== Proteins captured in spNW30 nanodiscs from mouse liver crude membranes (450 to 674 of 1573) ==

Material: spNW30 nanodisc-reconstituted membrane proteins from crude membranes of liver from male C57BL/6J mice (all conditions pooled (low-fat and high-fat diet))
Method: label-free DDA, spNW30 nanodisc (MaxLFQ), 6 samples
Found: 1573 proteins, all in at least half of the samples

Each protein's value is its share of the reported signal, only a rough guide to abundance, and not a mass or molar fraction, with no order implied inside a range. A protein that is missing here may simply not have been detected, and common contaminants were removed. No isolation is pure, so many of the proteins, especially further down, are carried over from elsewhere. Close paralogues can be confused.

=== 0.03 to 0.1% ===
Aass Alpha-aminoadipic semialdehyde synthase, mitochondrial [Q99K67] | usual location: mitochondrion
Abcb7 Iron-sulfur clusters transporter ABCB7, mitochondrial [Q61102] | usual location: mitochondrion
Abcc2 ATP-binding cassette sub-family C member 2 [Q8VI47] | usual location: apical cell membrane
Abcc6 ATP-binding cassette sub-family C member 6 [Q9R1S7] | usual location: basolateral cell membrane and basal cell membrane
Abcg2 Broad substrate specificity ATP-binding cassette transporter ABCG2 [Q7TMS5] | usual location: cell membrane and apical cell membrane
Acad11 Acyl-CoA dehydrogenase family member 11 [Q80XL6] | usual location: peroxisome and mitochondrion
Acads Short-chain specific acyl-CoA dehydrogenase, mitochondrial [Q07417] | usual location: mitochondrion
Acox2 Peroxisomal acyl-coenzyme A oxidase 2 [Q9QXD1] | usual location: peroxisome
Actn4 Alpha-actinin-4 [P57780] | usual location: nucleus and cytoplasm
Agpat3 1-acyl-sn-glycerol-3-phosphate acyltransferase gamma [Q9D517] | usual location: endoplasmic reticulum and nucleus
Agxt Alanine--glyoxylate aminotransferase [O35423] | usual location: peroxisome and mitochondrion
Anpep Aminopeptidase N [P97449] | usual location: cell membrane
Apmap Adipocyte plasma membrane-associated protein [Q9D7N9] | usual location: membrane
Apoa2 Apolipoprotein A-II [P09813] | usual location: secreted
Arg1 Arginase-1 [Q61176] | usual location: cytoplasm and cytoplasmic granule
Arl6ip5 PRA1 family protein 3 [Q8R5J9] | usual location: endoplasmic reticulum and cell membrane
Arl8b ADP-ribosylation factor-like protein 8B [Q9CQW2] | usual location: late endosome membrane and lysosome
Arpc2 Actin-related protein 2/3 complex subunit 2 [Q9CVB6] | usual location: cytoplasm and cytoskeleton
Atl2 Atlastin-2 [Q6PA06] | usual location: endoplasmic reticulum
Bag3 BAG family molecular chaperone regulator 3 [Q9JLV1] | usual location: nucleus and cytoplasm
Ca3 Carbonic anhydrase 3 [P16015] | usual location: cytoplasm
Cdc42 Cell division control protein 42 homolog [P60766] | usual location: cell membrane and midbody
Chchd3 MICOS complex subunit Mic19 [Q9CRB9] | usual location: mitochondrion and cytoplasm
Cisd2 CDGSH iron-sulfur domain-containing protein 2 [Q9CQB5] | usual location: endoplasmic reticulum and mitochondrion
Coq7 NADPH-dependent 3-demethoxyubiquinone 3-hydroxylase, mitochondrial [P97478] | usual location: mitochondrion
Cox7a1 Cytochrome c oxidase subunit 7A1, mitochondrial [P56392] | usual location: mitochondrion
Cox8a Cytochrome c oxidase subunit 8A, mitochondrial [Q64445] | usual location: mitochondrion
Dbt Lipoamide acyltransferase component of branched-chain alpha-keto acid dehydrogenase complex, mitochondrial [P53395] | usual location: mitochondrion
Dld Dihydrolipoyl dehydrogenase, mitochondrial [O08749] | usual location: mitochondrion and nucleus
Dlst Dihydrolipoyllysine-residue succinyltransferase component of 2-oxoglutarate dehydrogenase complex, mitochondrial [Q9D2G2] | usual location: mitochondrion and nucleus
Egfr Epidermal growth factor receptor [Q01279] | usual location: cell membrane and endoplasmic reticulum
Emc1 ER membrane protein complex subunit 1 [Q8C7X2] | usual location: endoplasmic reticulum
Emc10 ER membrane protein complex subunit 10 [Q3TAS6] | usual location: secreted and endoplasmic reticulum
Emc8 ER membrane protein complex subunit 8 [O70378] | usual location: endoplasmic reticulum
Erp44 Endoplasmic reticulum resident protein 44 [Q9D1Q6] | usual location: endoplasmic reticulum
Fads1 Acyl-CoA (8-3)-desaturase [Q920L1] | usual location: endoplasmic reticulum and mitochondrion
Fis1 Mitochondrial fission 1 protein [Q9CQ92] | usual location: mitochondrion and peroxisome
Gpx4 Phospholipid hydroperoxide glutathione peroxidase GPX4 [O70325] | usual location: mitochondrion and cytoplasm
Gstt1 Glutathione S-transferase theta-1 [Q64471] | usual location: cytoplasm and nucleus
Gstz1 Maleylacetoacetate isomerase [Q9WVL0] | usual location: cytoplasm
H6pd GDH/6PGL endoplasmic bifunctional protein [Q8CFX1] | usual location: endoplasmic reticulum
Hdlbp Vigilin [Q8VDJ3] | usual location: cytoplasm and nucleus
Hp1bp3 Heterochromatin protein 1-binding protein 3 [Q3TEA8] | usual location: nucleus and chromosome
Hsd17b10 3-hydroxyacyl-CoA dehydrogenase type-2 [O08756] | usual location: mitochondrion
Idh2 Isocitrate dehydrogenase [NADP], mitochondrial [P54071] | usual location: mitochondrion
Ifitm3 Interferon-induced transmembrane protein 3 [Q9CQW9] | usual location: cell membrane and late endosome membrane
Ivd Isovaleryl-CoA dehydrogenase, mitochondrial [Q9JHI5] | usual location: mitochondrion
Lamp1 Lysosome-associated membrane glycoprotein 1 [P11438] | usual location: lysosome and endosome membrane
Ldha L-lactate dehydrogenase A chain [P06151] | usual location: cytoplasm
Lpcat3 Lysophospholipid acyltransferase 5 [Q91V01] | usual location: endoplasmic reticulum
M6pr Cation-dependent mannose-6-phosphate receptor [P24668] | usual location: lysosome
Micos10 MICOS complex subunit Mic10 [Q7TNS2] | usual location: mitochondrion
Nme1 Nucleoside diphosphate kinase A [P15532] | usual location: cytoplasm and nucleus
Ociad1 OCIA domain-containing protein 1 [Q9CRD0] | usual location: endosome
Ogdh 2-oxoglutarate dehydrogenase complex component E1 [Q60597] | usual location: mitochondrion and nucleus
Opa1 Dynamin-like GTPase OPA1, mitochondrial [P58281] | usual location: mitochondrion
Papss2 Bifunctional 3'-phosphoadenosine 5'-phosphosulfate synthase 2 [O88428]
Preb Guanine nucleotide-exchange factor SEC12 [Q9WUQ2] | usual location: endoplasmic reticulum and nucleus
Psmd7 26S proteasome non-ATPase regulatory subunit 7 [P26516]
Ptges2 Prostaglandin E synthase 2 [Q8BWM0] | usual location: Golgi and nucleus
Rac1 Ras-related C3 botulinum toxin substrate 1 [P63001] | usual location: cell membrane and melanosome
Rack1 Small ribosomal subunit protein RACK1 [P68040] | usual location: cell membrane and cytoplasm
Rap1a Ras-related protein Rap-1A [P62835] | usual location: cell membrane and cell junction
Rap1b Ras-related protein Rap-1b [Q99JI6] | usual location: cell membrane and cytoplasm
Rer1 Protein RER1 [Q9CQU3] | usual location: Golgi
Retsat All-trans-retinol 13,14-reductase [Q64FW2] | usual location: endoplasmic reticulum
Romo1 Reactive oxygen species modulator 1 [P60603] | usual location: mitochondrion
Rpl31 Large ribosomal subunit protein eL31 [P62900] | usual location: cytoplasm
Rplp0 Large ribosomal subunit protein uL10 [P14869] | usual location: nucleus and cytoplasm
Rps13 Small ribosomal subunit protein uS15 [P62301] | usual location: cytoplasm and nucleus
Rps14 Small ribosomal subunit protein uS11 [P62264] | usual location: cytoplasm and nucleus
Rps28 Small ribosomal subunit protein eS28 [P62858] | usual location: cytoplasm and cytosol
Samm50 Sorting and assembly machinery component 50 homolog [Q8BGH2] | usual location: mitochondrion and cytoplasm
Sdf2l1 Stromal cell-derived factor 2-like protein 1 [Q9ESP1] | usual location: endoplasmic reticulum
Selenot Thioredoxin reductase-like selenoprotein T [P62342] | usual location: endoplasmic reticulum
Serbp1 SERPINE1 mRNA-binding protein 1 [Q9CY58] | usual location: cytoplasm and nucleus
Sfpq Splicing factor, proline- and glutamine-rich [Q8VIJ6] | usual location: nucleus and cytoplasm
Shmt1 Serine hydroxymethyltransferase, cytosolic [P50431] | usual location: cytoplasm
Shmt2 Serine hydroxymethyltransferase, mitochondrial [Q9CZN7] | usual location: mitochondrion and cytoplasm
Slc25a22 Mitochondrial glutamate carrier 1 [Q9D6M3] | usual location: mitochondrion
Slc25a4 ADP/ATP translocase 1 [P48962] | usual location: mitochondrion and membrane
Slc4a1 Band 3 anion transport protein [P04919] | usual location: cell membrane and basolateral cell membrane
Sypl1 Synaptophysin-like protein 1 [O09117] | usual location: cytoplasmic vesicle membrane and melanosome
Tm9sf2 Transmembrane 9 superfamily member 2 [P58021] | usual location: endosome membrane and Golgi
Tmco1 Calcium load-activated calcium channel [Q921L3] | usual location: endoplasmic reticulum and Golgi
Tmed5 Transmembrane emp24 domain-containing protein 5 [Q9CXE7] | usual location: endoplasmic reticulum and Golgi
Tmem126a Transmembrane protein 126A [Q9D8Y1] | usual location: mitochondrion
Tomm40 Mitochondrial import receptor subunit TOM40 homolog [Q9QYA2] | usual location: mitochondrion
Tspo Translocator protein [P50637] | usual location: mitochondrion and membrane
Tuba1a Tubulin alpha-1A chain [P68369] | usual location: cytoplasm and cytoskeleton
Ugt3a1 UDP-glucuronosyltransferase 3A1 [Q3UP75] | usual location: membrane

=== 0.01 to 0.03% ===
Abcb10 ATP-binding cassette sub-family B member 10, mitochondrial [Q9JI39] | usual location: mitochondrion
Acaca Acetyl-CoA carboxylase 1 [Q5SWU9] | usual location: cytoplasm and cytosol
Acadm Medium-chain specific acyl-CoA dehydrogenase, mitochondrial [P45952] | usual location: mitochondrion
Acat2 Acetyl-CoA acetyltransferase, cytosolic [Q8CAY6] | usual location: cytoplasm and cytosol
Agmat Guanidino acid hydrolase, mitochondrial [A2AS89] | usual location: mitochondrion
Alb Albumin [P07724] | usual location: secreted
Alcam CD166 antigen [Q61490] | usual location: cell membrane and cell projection
Aldh4a1 Delta-1-pyrroline-5-carboxylate dehydrogenase, mitochondrial [Q8CHT0] | usual location: mitochondrion
Aldh6a1 Methylmalonate-semialdehyde/malonate-semialdehyde dehydrogenase [acylating], mitochondrial [Q9EQ20] | usual location: mitochondrion
Aldob Fructose-bisphosphate aldolase B [Q91Y97] | usual location: cytoplasm and cytosol
Apoe Apolipoprotein E [P08226] | usual location: secreted and extracellular space
Aqp9 Aquaporin-9 [Q9JJJ3] | usual location: cell membrane and basolateral cell membrane
Asph Aspartyl/asparaginyl beta-hydroxylase [Q8BSY0] | usual location: endoplasmic reticulum and sarcoplasmic reticulum membrane
Atad1 Outer mitochondrial transmembrane helix translocase [Q9D5T0] | usual location: mitochondrion and peroxisome
Atp13a1 Endoplasmic reticulum transmembrane helix translocase [Q9EPE9] | usual location: endoplasmic reticulum
Atp6v0d1 V-type proton ATPase subunit d 1 [P51863] | usual location: membrane and lysosome
C1qbp Complement component 1 Q subcomponent-binding protein, mitochondrial [O35658] | usual location: mitochondrion and nucleus
Cbs Cystathionine beta-synthase [Q91WT9] | usual location: cytoplasm and nucleus
Ccdc47 PAT complex subunit CCDC47 [Q9D024] | usual location: endoplasmic reticulum and rough endoplasmic reticulum membrane
Cd38 ADP-ribosyl cyclase/cyclic ADP-ribose hydrolase 1 [P56528] | usual location: membrane
Cd82 CD82 antigen [P40237] | usual location: cell membrane and cytoplasmic vesicle
Cdipt CDP-diacylglycerol--inositol 3-phosphatidyltransferase [Q8VDP6] | usual location: endoplasmic reticulum and cell membrane
Ces1d Carboxylesterase 1D [Q8VCT4] | usual location: endoplasmic reticulum and cytoplasm
Coa3 Cytochrome c oxidase assembly factor 3 homolog, mitochondrial [Q9D2R6] | usual location: mitochondrion
Coq3 Ubiquinone biosynthesis O-methyltransferase, mitochondrial [Q8BMS4] | usual location: mitochondrion
Cox20 Cytochrome c oxidase assembly protein COX20, mitochondrial [Q9D7J4] | usual location: mitochondrion
Cxadr Coxsackievirus and adenovirus receptor homolog [P97792] | usual location: cell membrane and basolateral cell membrane
Cyp4b1 Cytochrome P450 4B1 [Q64462] | usual location: endoplasmic reticulum and microsome membrane
Dhcr7 7-dehydrocholesterol reductase [O88455] | usual location: endoplasmic reticulum
Dhtkd1 2-oxoadipate dehydrogenase complex component E1 [A2ATU0] | usual location: mitochondrion
Dnaja1 DnaJ homolog subfamily A member 1 [P63037] | usual location: membrane and cytoplasm
Dnpep Aspartyl aminopeptidase [Q9Z2W0] | usual location: cytoplasm
Eef2 Elongation factor 2 [P58252] | usual location: cytoplasm and nucleus
Eif5a Eukaryotic translation initiation factor 5A-1 [P63242] | usual location: cytoplasm and nucleus
Emc2 ER membrane protein complex subunit 2 [Q9CRD2] | usual location: endoplasmic reticulum
Emc3 ER membrane protein complex subunit 3 [Q99KI3] | usual location: endoplasmic reticulum
Enpep Glutamyl aminopeptidase [P16406] | usual location: cell membrane
Erg28 Ergosterol biosynthetic protein 28 homolog [Q9ERY9] | usual location: endoplasmic reticulum
Ergic1 Endoplasmic reticulum-Golgi intermediate compartment protein 1 [Q9DC16] | usual location: endoplasmic reticulum and Golgi
Farsa Phenylalanine--tRNA ligase alpha subunit [Q8C0C7] | usual location: cytoplasm
Fcgrt IgG receptor FcRn large subunit p51 [Q61559] | usual location: cell membrane and endosome membrane
Fkbp11 Peptidyl-prolyl cis-trans isomerase FKBP11 [Q9D1M7] | usual location: membrane
Gatd3 Glutamine amidotransferase-like class 1 domain-containing protein 3, mitochondrial [Q9D172] | usual location: mitochondrion
Ggcx Vitamin K-dependent gamma-carboxylase [Q9QYC7] | usual location: endoplasmic reticulum
Gnai3 Guanine nucleotide-binding protein G(i) subunit alpha-3 [Q9DC51] | usual location: cytoplasm and cell membrane
Gnb1 Guanine nucleotide-binding protein G(I)/G(S)/G(T) subunit beta-1 [P62874]
Gng12 Guanine nucleotide-binding protein G(I)/G(S)/G(O) subunit gamma-12 [Q9DAS9] | usual location: cell membrane
Gng5 Guanine nucleotide-binding protein G(I)/G(S)/G(O) subunit gamma-5 [Q80SZ7] | usual location: cell membrane
Gosr2 Golgi SNAP receptor complex member 2 [O35166] | usual location: Golgi and endoplasmic reticulum
Hacd2 Very-long-chain (3R)-3-hydroxyacyl-CoA dehydratase 2 [Q9D3B1] | usual location: endoplasmic reticulum
Hsd17b4 Peroxisomal multifunctional enzyme type 2 [P51660] | usual location: peroxisome
Hspa4 Heat shock 70 kDa protein 4 [Q61316] | usual location: cytoplasm
Iigp1 Interferon-inducible GTPase 1 [Q9QZ85] | usual location: cytoplasm and nucleus
Itga1 Integrin alpha-1 [Q3V3R4] | usual location: membrane
Itpr3 Inositol 1,4,5-trisphosphate-gated calcium channel ITPR3 [P70227] | usual location: endoplasmic reticulum and cytoplasmic vesicle
Kars1 Lysine--tRNA ligase [Q99MN1] | usual location: cytoplasm and cytosol
Lactb Serine beta-lactamase-like protein LACTB, mitochondrial [Q9EP89] | usual location: mitochondrion
Letm1 Mitochondrial proton/calcium exchanger protein [Q9Z2I0] | usual location: mitochondrion
Lgals9 Galectin-9 [O08573] | usual location: cytoplasm and nucleus
Lmf1 Lipase maturation factor 1 [Q3U3R4] | usual location: endoplasmic reticulum
Lrp1 Prolow-density lipoprotein receptor-related protein 1 [Q91ZX7] | usual location: cell membrane and membrane
Maoa Amine oxidase [flavin-containing] A [Q64133] | usual location: mitochondrion
Mblac2 Acyl-coenzyme A thioesterase MBLAC2 [Q8BL86] | usual location: endoplasmic reticulum and cell membrane
Mccc1 Methylcrotonoyl-CoA carboxylase subunit alpha, mitochondrial [Q99MR8] | usual location: mitochondrion
Mlec Malectin [Q6ZQI3] | usual location: endoplasmic reticulum
Mrps23 Small ribosomal subunit protein mS23 [Q8VE22] | usual location: mitochondrion
Mtch1 Mitochondrial carrier homolog 1 [Q791T5] | usual location: mitochondrion
Mtx1 Metaxin-1 [P47802] | usual location: mitochondrion
Mtx2 Metaxin-2 [O88441] | usual location: mitochondrion
Ncln BOS complex subunit NCLN [Q8VCM8] | usual location: endoplasmic reticulum
Ndufaf4 NADH dehydrogenase [ubiquinone] 1 alpha subcomplex assembly factor 4 [Q9D1H6] | usual location: mitochondrion and membrane
Pah Phenylalanine-4-hydroxylase [P16331]
Pcbp1 Poly(rC)-binding protein 1 [P60335] | usual location: nucleus and cytoplasm
Pcca Propionyl-CoA carboxylase alpha chain, mitochondrial [Q91ZA3] | usual location: mitochondrion
Pccb Propionyl-CoA carboxylase beta chain, mitochondrial [Q99MN9] | usual location: mitochondrion
Pgrmc2 Membrane-associated progesterone receptor component 2 [Q80UU9] | usual location: membrane and nucleus
Plpp3 Phospholipid phosphatase 3 [Q99JY8] | usual location: cell membrane and basolateral cell membrane
Prdx4 Peroxiredoxin-4 [O08807] | usual location: cytoplasm and endoplasmic reticulum
Prkar2a cAMP-dependent protein kinase type II-alpha regulatory subunit [P12367] | usual location: cytoplasm and cell membrane
Prpf19 Pre-mRNA-processing factor 19 [Q99KP6] | usual location: nucleus and nucleoplasm
Psmc1 26S proteasome regulatory subunit 4 [P62192] | usual location: cytoplasm and nucleus
Psmd11 26S proteasome non-ATPase regulatory subunit 11 [Q8BG32]
Psmd14 26S proteasome non-ATPase regulatory subunit 14 [O35593]
Psmd6 26S proteasome non-ATPase regulatory subunit 6 [Q99JI4]
Pxmp4 Peroxisomal membrane protein 4 [Q9JJW0] | usual location: peroxisome
Rab10 Ras-related protein Rab-10 [P61027] | usual location: cytoplasmic vesicle membrane and Golgi
Rab1b Ras-related protein Rab-1B [Q9D1G1] | usual location: cytoplasm and membrane
Rab5c Ras-related protein Rab-5C [P35278] | usual location: cell membrane and early endosome membrane
Rab7a Ras-related protein Rab-7a [P51150] | usual location: cytoplasmic vesicle and phagosome membrane
Rpl17 Large ribosomal subunit protein uL22 [Q9CPR4] | usual location: cytoplasm
Rpl23a Large ribosomal subunit protein uL23 [P62751] | usual location: cytoplasm and nucleus
Rpl24 Large ribosomal subunit protein eL24 [Q8BP67] | usual location: cytoplasm
Rpl8 Large ribosomal subunit protein uL2 [P62918] | usual location: cytoplasm
Rpl9 Large ribosomal subunit protein uL6 [P51410] | usual location: cytoplasm
Rps2 Small ribosomal subunit protein uS5 [P25444] | usual location: cytoplasm and nucleus
Rtn4ip1 NAD(P)H oxidoreductase RTN4IP1, mitochondrial [Q924D0] | usual location: mitochondrion
Scamp1 Secretory carrier-associated membrane protein 1 [Q8K021] | usual location: Golgi and recycling endosome membrane
Sds L-serine dehydratase/L-threonine deaminase [Q8VBT2] | usual location: cytoplasm
Sec62 Translocation protein SEC62 [Q8BU14] | usual location: endoplasmic reticulum
Selenoi Ethanolaminephosphotransferase 1 [Q80TA1] | usual location: endoplasmic reticulum
Sfxn5 Sideroflexin-5 [Q925N0] | usual location: mitochondrion
Slc22a1 Solute carrier family 22 member 1 [O08966] | usual location: basolateral cell membrane and apical cell membrane
Slc25a12 Electrogenic aspartate/glutamate antiporter SLC25A12, mitochondrial [Q8BH59] | usual location: mitochondrion
Slc25a46 Mitochondrial outer membrane protein SLC25A46 [Q9CQS4] | usual location: mitochondrion
Slc26a1 Sulfate anion transporter 1 [P58735] | usual location: cell membrane and basolateral cell membrane
Slc29a1 Equilibrative nucleoside transporter 1 [Q9JIM1] | usual location: basolateral cell membrane and apical cell membrane
Slc39a14 Metal cation symporter ZIP14 [Q75N73] | usual location: cell membrane and apical cell membrane
Slc67a1 Solute carrier family 22 member 18 [Q78KK3] | usual location: apical cell membrane
Slco2b1 Solute carrier organic anion transporter family member 2B1 [Q8BXB6] | usual location: cell membrane and basal cell membrane
Snd1 Staphylococcal nuclease domain-containing protein 1 [Q78PY7] | usual location: cytoplasm and nucleus
Soat2 Sterol O-acyltransferase 2 [O88908] | usual location: endoplasmic reticulum
Srprb Signal recognition particle receptor subunit beta [P47758] | usual location: endoplasmic reticulum
Stt3b Dolichyl-diphosphooligosaccharide--protein glycosyltransferase subunit STT3B [Q3TDQ1] | usual location: endoplasmic reticulum
Stx4 Syntaxin-4 [P70452] | usual location: cell membrane and cell projection
Suclg2 Succinate--CoA ligase [GDP-forming] subunit beta, mitochondrial [Q9Z2I8] | usual location: mitochondrion
Sult1a1 Sulfotransferase 1A1 [P52840] | usual location: cytoplasm
Surf1 Surfeit locus protein 1 [P09925] | usual location: mitochondrion
Syncrip Heterogeneous nuclear ribonucleoprotein Q [Q7TMK9] | usual location: nucleus and nucleoplasm
Tapbp Tapasin [Q9R233] | usual location: endoplasmic reticulum
Thrsp Thyroid hormone-inducible hepatic protein [Q62264] | usual location: nucleus and cytoplasm
Timm17b Mitochondrial import inner membrane translocase subunit Tim17-B [Q9Z0V7] | usual location: mitochondrion
Timm50 Mitochondrial import inner membrane translocase subunit TIM50 [Q9D880] | usual location: mitochondrion
Tm9sf4 Transmembrane 9 superfamily member 4 [Q8BH24] | usual location: membrane and Golgi
Tmpo Lamina-associated polypeptide 2, isoforms beta/delta/epsilon/gamma [Q61029] | usual location: nucleus and chromosome
Tomm6 Mitochondrial import receptor subunit TOM6 homolog [Q9CQN3] | usual location: mitochondrion
Tomm70 Mitochondrial import receptor subunit TOM70 [Q9CZW5] | usual location: mitochondrion
Tor1aip2 Torsin-1A-interacting protein 2 [Q8BYU6] | usual location: endoplasmic reticulum and nucleus
Tpp2 Tripeptidyl-peptidase 2 [Q64514] | usual location: cytoplasm and nucleus
Tspan4 Tetraspanin-4 [Q9DCK3] | usual location: membrane
Tubb2a Tubulin beta-2A chain [Q7TMM9] | usual location: cytoplasm and cytoskeleton
Vkorc1l1 Vitamin K epoxide reductase complex subunit 1-like protein 1 [Q6TEK5] | usual location: endoplasmic reticulum
Vps29 Vacuolar protein sorting-associated protein 29 [Q9QZ88] | usual location: cytoplasm and membrane
Vps35 Vacuolar protein sorting-associated protein 35 [Q9EQH3] | usual location: cytoplasm and membrane
Zfyve1 Zinc finger FYVE domain-containing protein 1 [Q810J8] | usual location: Golgi and endoplasmic reticulum